# Tb927.10.12510 (P-type H+-ATPase, putative) in Trypanosoma brucei

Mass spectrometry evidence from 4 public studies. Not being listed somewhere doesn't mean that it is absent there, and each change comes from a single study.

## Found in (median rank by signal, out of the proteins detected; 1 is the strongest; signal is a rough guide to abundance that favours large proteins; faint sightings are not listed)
* bloodstream form [no. 340 of 3900 (1 study)]
* cultured cells [no. 440 of 3600 (3 studies, 210 to 510)]

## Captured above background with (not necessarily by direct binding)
* CARP3-BirA* proximity labelling vs control — streptavidin pull-downs from Trypanosoma brucei bloodstream forms — 3-fold (n=3)